uvrC, UvrABC system protein C, Escherichia coli

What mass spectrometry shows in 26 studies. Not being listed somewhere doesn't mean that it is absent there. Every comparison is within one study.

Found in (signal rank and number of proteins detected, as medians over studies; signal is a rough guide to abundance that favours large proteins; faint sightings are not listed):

- cultured cells (Escherichia coli with Escherichia virus T7); rank 1000 of 2700 (1 study)
- biofilm; rank 940 of 2100 (2 studies, 550 to 1300)
- cultured cells; rank 1100 of 2200 (19 studies, middle half 850 to 1200)
- cultured cells (Escherichia coli with Escherichia phage hildybeyeler); rank 1400 of 2400 (1 study)

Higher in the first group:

- Escherichia coli W3110 Δrha cells carrying a rhamnose-inducible expression vector, grown in LB; periplasmic hGH production (Hbp signal peptide) vs empty vector: quantified only in Hbp-hGH (n=3)
- Escherichia coli K-12 cells growing in LB; 90 min outgrowth vs stationary phase (0 min): 9.6-fold (n=2)
- OOPS interphase (protein-RNA adducts) from UV-cross-linked Escherichia coli K-12 DH5α cells grown in M9LB medium; early stationary phase vs exponential phase: 1.5-fold (n=3)
- Escherichia coli K-12 MG1655 cultures; 5x rnpA49 amplification vs rnpA49 parent, both at 30 C: 1.5-fold (n=2)